# Methyltransf_11 domain-containing protein (APZ42_022508), Daphnia magna [A0A164VKH0]

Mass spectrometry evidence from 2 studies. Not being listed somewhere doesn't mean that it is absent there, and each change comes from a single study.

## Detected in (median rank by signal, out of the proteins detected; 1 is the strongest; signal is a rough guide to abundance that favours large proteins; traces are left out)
- gut  no. 330 of 5000 (1 study)
- whole body  no. 860 of 4400 (1 study)
- whole organism  no. 840 of 2300 (1 study)